# Chlorocebus sabaeus PNO1, Partner of NOB1 homolog [A0A0D9RQP5]

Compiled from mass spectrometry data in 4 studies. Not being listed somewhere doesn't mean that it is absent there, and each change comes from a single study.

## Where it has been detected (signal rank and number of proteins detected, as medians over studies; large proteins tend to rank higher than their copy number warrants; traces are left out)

  COS-7 cells — rank 1300 of 7900 (1 study)
  Vero E6 cells — rank 1400 of 5100 (2 studies, 1400 to 1500)
  Vero E6 cells (Chlorocebus sabaeus with Severe acute respiratory syndrome coronavirus 2) — rank 1500 of 4400 (3 studies, 1400 to 2100)